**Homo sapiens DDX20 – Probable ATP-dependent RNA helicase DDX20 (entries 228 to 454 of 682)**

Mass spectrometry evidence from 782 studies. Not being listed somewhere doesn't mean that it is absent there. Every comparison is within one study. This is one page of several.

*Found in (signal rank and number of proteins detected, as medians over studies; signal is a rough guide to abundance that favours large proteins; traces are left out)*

Caco-2 cells | no. 2400 of 6000 (4 studies, 2100 to 3200)
colorectal cancer organoids | no. 2500 of 6300 (2 studies, 2300 to 2700)
DAOY cells | no. 2400 of 5900 (2 studies, 1700 to 3000)
PSN1 cells | no. 2900 of 8900 (1 study)
neural stem cells | no. 2800 of 8400 (2 studies, 2400 to 3300)
Ewing sarcoma xenograft tumors (Homo sapiens with Mus musculus) | no. 2300 of 5600 (1 study)
LX-2 cells | no. 2700 of 7300 (2 studies, 2300 to 3000)
NCI-H292 cells | no. 2400 of 6000 (1 study)
ChiPS4 cells | no. 1900 of 3900 (1 study)
BJ-5ta cells | no. 2500 of 6400 (1 study)
KM12 cells | no. 2300 of 5500 (2 studies, 2200 to 2400)
SK-N-SH cells | no. 1800 of 3300 (1 study)
foreskin fibroblasts | no. 2700 of 7200 (1 study)
VCaP cells | no. 2500 of 6300 (2 studies, 2400 to 2600)
OCI cells | no. 1700 of 2900 (1 study)
SiHa cells (Homo sapiens with Human papillomavirus type 16) | no. 2000 of 3900 (1 study)
NCI-H1568 cells | no. 2700 of 7200 (1 study)
MOLT-16 cells | no. 1800 of 3400 (1 study)
Huh1 cells | no. 2400 of 5900 (2 studies, 1700 to 3200)
SeAx cells | no. 1900 of 3500 (1 study)
ES-2 cells | no. 2200 of 4800 (1 study)
MV4-11 cells | no. 2500 of 6300 (6 studies, 1300 to 3600)
Ewing sarcoma cells | no. 2700 of 7300 (1 study)
A549 cells (Homo sapiens with Influenza A virus) | no. 2700 of 7100 (4 studies, 2100 to 3600)
fibroblasts | no. 2700 of 7300 (3 studies, 2200 to 3000)
Huh7 xenograft tumor (Homo sapiens with Mus musculus) | no. 2100 of 4400 (1 study)
SW1990 cells | no. 2700 of 7000 (1 study)
IGROV1 cells | no. 2300 of 5200 (1 study)
MOLM-13 cells | no. 2200 of 4800 (4 studies, 1100 to 3300)
T47D cells | no. 2500 of 5700 (4 studies, 2200 to 2700)
C-28/I2 cells | no. 2000 of 3800 (1 study)
neuroblastoma cells | no. 2000 of 3800 (1 study)
NB1 cells | no. 3000 of 8300 (2 studies, 2400 to 3600)
induced neurons | no. 2800 of 7600 (3 studies, 2100 to 3000)
germinal vesicle oocytes | no. 2500 of 6000 (1 study)
iPSC-derived astrocytes (Homo sapiens with JC polyomavirus) | no. 2800 of 7600 (1 study)
HEK293A cells | no. 2200 of 4400 (1 study)
UPMD2 cells | no. 1800 of 3200 (1 study)
H226 cells | no. 1800 of 3100 (1 study)
SK-N-SH cells (Homo sapiens with West Nile virus) | no. 1900 of 3200 (1 study)
HepG2 cells | no. 2800 of 7000 (16 studies, middle half 2300 to 3300)
SK-N-SH cells (Homo sapiens with Japanese encephalitis virus) | no. 1900 of 3200 (1 study)
H1299 cells | no. 2800 of 7300 (3 studies, 2600 to 3000)
vertebra bone marrow | no. 2500 of 5400 (1 study)
SW1463 cells | no. 3100 of 8600 (1 study)
T cells | no. 2200 of 4400 (5 studies, 2000 to 3600)
OECM-1 cells | no. 2700 of 6700 (1 study)
JHOC-5 cells | no. 2800 of 6900 (2 studies, 2600 to 3000)
RD cells | no. 2900 of 7700 (2 studies, 2800 to 3100)
iPSC-derived cardiomyocyte differentiation culture | no. 2200 of 4400 (1 study)
iPSC-derived neurons | no. 2900 of 7500 (4 studies, 1700 to 3900)
HFFF-TERT fibroblasts (Homo sapiens with Vaccinia virus) | no. 2800 of 6900 (2 studies, 2500 to 3000)
dermal microvascular endothelial cells | no. 2700 of 6700 (2 studies, 2600 to 2900)
pancreatic cancer cells | no. 2800 of 7000 (2 studies, 2700 to 2900)
Expi293F cells | no. 2000 of 3400 (1 study)
HFFF-TERT fibroblasts | no. 2800 of 6900 (2 studies, 2500 to 3100)
Caki-1 cells | no. 2000 of 3400 (1 study)
iPSC-derived cardioids | no. 2300 of 4600 (1 study)
UPMM3 cells | no. 1900 of 3200 (1 study)
LOUCY cells | no. 2000 of 3600 (1 study)
AC16 cells (Homo sapiens with Severe acute respiratory syndrome coronavirus 2) | no. 2200 of 4400 (1 study)
P12-ICHIKAWA cells | no. 2000 of 3300 (1 study)
trophoblast stem cells | no. 2500 of 5200 (2 studies, 2400 to 2500)
HCCLM3 cells | no. 2600 of 5800 (1 study)
A549 cells | no. 2800 of 6700 (22 studies, middle half 2300 to 3400)
imBMEP-A cells | no. 2000 of 3500 (1 study)
MEG-01 cells | no. 2900 of 7300 (2 studies, 2000 to 3900)
LN-229 cells | no. 1800 of 2900 (1 study)
gastric cancer cell lines | no. 3000 of 7500 (1 study)
ALL-SIL cells | no. 2000 of 3300 (1 study)
urothelial tumoroids | no. 2100 of 3800 (1 study)
PEER cells | no. 2000 of 3400 (1 study)
OVSAHO cells | no. 2400 of 5000 (1 study)
HSB-2 cells | no. 2000 of 3300 (1 study)
NCI-H1975 cells | no. 2600 of 5500 (2 studies, 2100 to 3000)
HT-1080 cells | no. 2500 of 5000 (5 studies, 2300 to 3300)
HK-2 cells (Homo sapiens with Severe acute respiratory syndrome coronavirus 2) | no. 2300 of 4300 (1 study)
AML cells | no. 2600 of 5700 (3 studies, 650 to 3100)
epithelial cells | no. 1900 of 2900 (1 study)
UPMM2 cells | no. 1900 of 3000 (1 study)
MM.1S cells | no. 2800 of 6400 (6 studies, 2000 to 3800)
OV81.2 cells | no. 3000 of 7200 (1 study)
neural progenitor cells | no. 3000 of 7300 (3 studies, 520 to 3000)
CD4+ T cells | no. 3100 of 7700 (2 studies, 3000 to 3200)
2102Ep cells | no. 2000 of 3200 (1 study)
WM239A cells | no. 3000 of 7200 (1 study)
Panc-1 cells | no. 2900 of 6600 (5 studies, 2000 to 3900)
keratinocytes | no. 2300 of 4200 (3 studies, 2200 to 2700)
PC-3 cells | no. 2900 of 6600 (8 studies, middle half 2600 to 3800)
cholangiocytes | no. 3100 of 7500 (1 study)
KARPAS-45 cells | no. 2100 of 3400 (1 study)
peripheral blood leukocytes | no. 2300 of 4100 (1 study)
PC-3 and PC-3M cells | no. 1800 of 2600 (1 study)
liver sinusoidal endothelial cells | no. 2900 of 6800 (1 study)
DKFZ-BT66 cells | no. 2700 of 5700 (1 study)
Caki-2 cells | no. 2000 of 3300 (1 study)
A549-ACE2 cells (Homo sapiens with Severe acute respiratory syndrome-related coronavirus) | no. 2700 of 5700 (1 study)
pancreatic duct-like organoids | no. 2500 of 5000 (2 studies, 2400 to 2600)
BE(2)-C cells | no. 3100 of 7400 (1 study)
OPM-2 cells | no. 3200 of 8100 (1 study)
GP2d cells | no. 2800 of 6200 (1 study)
RPTEC/TERT1 cells | no. 2300 of 4000 (1 study)
SUP-T1 cells | no. 2000 of 3100 (1 study)
NIH:OVCAR-3 cells | no. 2500 of 4900 (1 study)
telencephalic organoids | no. 2800 of 5900 (1 study)
adipose-derived stem cells | no. 2000 of 3100 (1 study)
ECRF24 cells | no. 2100 of 3300 (1 study)
placenta barrier model | no. 3100 of 7000 (1 study)
A549 cells (Homo sapiens with Severe acute respiratory syndrome coronavirus 2) | no. 2800 of 6000 (2 studies, 2800 to 2900)
SW480 cells | no. 3000 of 6900 (7 studies, 1800 to 3700)
MRC-5 cells (Homo sapiens with Simian adenovirus Y25 with Severe acute respiratory syndrome coronavirus 2) | no. 2800 of 5900 (1 study)
TT cells | no. 3300 of 8100 (1 study)
AC16 cells | no. 2900 of 6500 (2 studies, 2800 to 3100)
H460 cells | no. 3000 of 6500 (1 study)
N/TERT-1 keratinocytes | no. 3100 of 6900 (1 study)
aortic smooth muscle cells | no. 2700 of 5300 (1 study)
prostate cancer cells | no. 3400 of 8400 (2 studies, 2800 to 4000)
HUVEC | no. 3000 of 6500 (5 studies, 2100 to 4600)
bronchial epithelial cells | no. 2800 of 5500 (1 study)
ACHN cells | no. 2200 of 3400 (1 study)
SK-MEL-239 cells | no. 2600 of 4700 (1 study)
midbrain organoids | no. 3000 of 6300 (1 study)
HSC-6 cells | no. 2100 of 3200 (1 study)
HPB-ALL cells | no. 2200 of 3200 (1 study)
CD8+ CAR-T cells | no. 3000 of 6400 (1 study)
brain microvascular endothelial cells | no. 2800 of 5300 (3 studies, 2300 to 3300)
ARPE-19 cells | no. 3500 of 8300 (1 study)
pancreatic stellate cells | no. 2500 of 4200 (1 study)
SK-BR-3 cells | no. 2900 of 5700 (2 studies, 2800 to 2900)
DLD-1 cells | no. 2600 of 4600 (7 studies, 1600 to 3500)
tonsil | no. 2700 of 5000 (1 study)
bronchial epithelial cells (Homo sapiens with Severe acute respiratory syndrome coronavirus 2) | no. 2800 of 5400 (1 study)
choroid plexus organoids | no. 3000 of 6300 (1 study)
iPSC-derived neuronal cells | no. 3300 of 7600 (1 study)
AML blasts | no. 2900 of 5800 (2 studies, 2100 to 3700)
HepAD38 cells | no. 2500 of 4400 (1 study)
SW48 cells | no. 2200 of 3400 (1 study)
MCF10A cells | no. 3300 of 7200 (5 studies, 1900 to 4200)
brain | no. 3100 of 6300 (1 study)
KM12SM cells | no. 3200 of 6700 (1 study)
iPSC-derived myoblasts | no. 2900 of 5700 (1 study)
colon organoids | no. 3400 of 7500 (1 study)
melanoma | no. 3400 of 7400 (2 studies, 1800 to 4900)
A-498 cells | no. 3400 of 7400 (1 study)
Merkel cell carcinoma xenograft tumor (Homo sapiens with Mus musculus) | no. 4100 of 11000 (1 study)
limbal epithelial stem cells | no. 2500 of 4100 (1 study)
HLE-B3 cells | no. 2700 of 4600 (1 study)
HGEK-16 gingival keratinocytes (Homo sapiens with Aggregatibacter aphrophilus) | no. 2300 of 3300 (1 study)
HSMM-C3 cells | no. 2500 of 4100 (1 study)
cerebral organoids | no. 3300 of 6800 (5 studies, 2200 to 4400)
iPSC-derived endothelial cells | no. 3300 of 6700 (1 study)
urothelial tumor cells | no. 2400 of 3700 (1 study)
retinal pigment epithelium | no. 3400 of 7100 (1 study)
iPSC-derived astrocytes | no. 3100 of 6100 (2 studies, 2300 to 4000)
KM12C cells | no. 3300 of 6800 (1 study)
MRC-5 cells | no. 3100 of 5900 (1 study)
DKFZ-BT40 cells | no. 3000 of 5600 (1 study)
SK-OV-3 cells | no. 2800 of 4900 (2 studies)
activated CD4+ T cells | no. 2400 of 3400 (1 study)
pericytes | no. 3300 of 6500 (1 study)
SCC13 cells | no. 2700 of 4400 (1 study)
Calu-3 cells | no. 3500 of 7400 (2 studies, 2500 to 4500)
U-87 MG cells | no. 3500 of 7400 (3 studies, 790 to 3600)
MDA-MB-415 cells | no. 2600 of 4000 (1 study)
LPS141 cells | no. 3400 of 6600 (1 study)
NBL-S cells | no. 2600 of 3900 (1 study)
hepatic stellate cells | no. 3300 of 6400 (1 study)
endothelial cells | no. 2700 of 4300 (1 study)
head and neck squamous cell carcinoma tumor | no. 4000 of 9200 (1 study)
cancer-associated fibroblasts | no. 3400 of 6700 (2 studies, 2800 to 4100)
pericytes (Homo sapiens with Human immunodeficiency virus 1 with Severe acute respiratory syndrome coronavirus 2) | no. 3400 of 6500 (1 study)
iPSC-derived retinal pigment epithelium | no. 3600 of 7600 (1 study)
HCC1937 cells | no. 2700 of 4100 (1 study)
bronchial epithelial cells (Homo sapiens with Severe acute respiratory syndrome-related coronavirus) | no. 3100 of 5400 (1 study)
KM12L4a cells | no. 3200 of 5600 (1 study)
MD55A3 cells | no. 3700 of 7700 (1 study)
2-cell embryo | no. 3300 of 6100 (1 study)
pericytes (Homo sapiens with Severe acute respiratory syndrome coronavirus 2) | no. 3500 of 6500 (1 study)
HFFF-TERT fibroblasts (Homo sapiens with human cytomegalovirus) | no. 3300 of 5800 (1 study)
BT-474 cells | no. 3300 of 5800 (4 studies, 2900 to 3600)
EA.hy926 cells | no. 3800 of 7900 (2 studies, 3600 to 4000)
NCI-H2030 cells | no. 3300 of 5600 (2 studies, 2500 to 4100)
MKL-1 cells (Homo sapiens with Merkel cell polyomavirus) | no. 2700 of 3900 (1 study)
tumor | no. 3400 of 6200 (1 study)
HPAF-II cells | no. 3100 of 4900 (1 study)
coronary artery smooth muscle cells | no. 2800 of 4000 (1 study)
H441 cells | no. 3900 of 7700 (2 studies, 3400 to 4300)
mobilized peripheral blood CD34+ cells | no. 4000 of 8300 (1 study)
medulloblastoma | no. 3900 of 7700 (2 studies, 3300 to 4400)
Burkitt lymphoma tumor | no. 3100 of 4900 (1 study)
LS174T cells | no. 3000 of 4700 (2 studies, 2300 to 3800)
CaOV3 cells | no. 3100 of 5000 (1 study)
U251 cells | no. 3600 of 6600 (2 studies, 3400 to 3800)
SK-N-SH cells (Homo sapiens with Severe acute respiratory syndrome coronavirus 2) | no. 3000 of 4600 (1 study)
granulosa cells | no. 3200 of 5200 (2 studies, 3100 to 3300)
brain endothelial cells | no. 4100 of 8500 (1 study)
umbilical vein endothelial cells | no. 3400 of 5900 (3 studies, 2500 to 3800)
Caco-2 cells (Homo sapiens with Severe acute respiratory syndrome coronavirus 2) | no. 3200 of 5200 (3 studies, 2100 to 3500)
EBC-1 cells | no. 3800 of 7100 (1 study)
WaGa cells (Homo sapiens with Merkel cell polyomavirus) | no. 2900 of 4200 (1 study)
breast tumor | no. 3700 of 6700 (1 study)
HFF-1 cells | no. 3300 of 5400 (3 studies, 2600 to 3900)
DU145 cells | no. 3600 of 6200 (2 studies, 2700 to 4400)
AGS cells | no. 3300 of 5300 (3 studies, 2900 to 3500)
esophagus | no. 3500 of 6000 (1 study)
peripheral blood mononuclear cells | no. 3500 of 5900 (3 studies, 2900 to 4000)
leukemic stem/progenitor cells | no. 4100 of 7800 (1 study)
luminal progenitor cells | no. 3500 of 5800 (1 study)
AMO-1 cells | no. 3400 of 5300 (1 study)
kidney | no. 3800 of 6400 (1 study)
synovial membrane | no. 3900 of 7000 (1 study)
HEL cells | no. 3500 of 5500 (1 study)
CD4+ CAR-T cells | no. 3400 of 5100 (1 study)
low-grade serous ovarian carcinoma cell lines | no. 3500 of 5500 (1 study)
sperm | no. 3400 of 5000 (3 studies, 2300 to 3700)
enteroids | no. 3800 of 6300 (1 study)
peripheral blood leukemia cells | no. 3600 of 5600 (2 studies, 3300 to 3800)
adrenal gland | no. 3800 of 6300 (1 study)
iPSC-derived cortical neurons | no. 3600 of 5500 (2 studies, 3100 to 4100)
medulloblastoma tumor | no. 4400 of 8300 (1 study)
pelvis | no. 3600 of 5400 (1 study)
jejunal enteroids | no. 4000 of 6700 (1 study)
lung | no. 4900 of 9800 (2 studies, 4400 to 5400)
pancreatic neuroendocrine neoplasm | no. 4100 of 7000 (1 study)
OV231 cells | no. 4200 of 7200 (1 study)
HFF-1 cells (Homo sapiens with Human betaherpesvirus 5) | no. 3500 of 5100 (1 study)
organotypic epidermis | no. 4000 of 6700 (1 study)